PON3 – Paraoxonase, Sus scrofa [F6KQD9]

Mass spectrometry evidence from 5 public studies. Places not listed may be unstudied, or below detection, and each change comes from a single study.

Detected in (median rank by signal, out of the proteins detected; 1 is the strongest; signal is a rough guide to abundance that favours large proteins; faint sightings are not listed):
- breast  #350 of 2200 (1 study)
- liver  #680 of 3700 (2 studies, 310 to 1000)
- skeletal muscle  #2100 of 3000 (1 study)

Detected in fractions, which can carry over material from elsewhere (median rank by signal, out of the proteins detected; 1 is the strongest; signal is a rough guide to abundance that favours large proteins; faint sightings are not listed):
- liver, microsomes  #280 of 1600 (1 study)

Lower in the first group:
- Duchenne muscular dystrophy model (DMD exon 52 deletion) vs wild type [skeletal muscle (tibialis cranialis) of 3.5-month-old pigs]: 1.6x (n=3)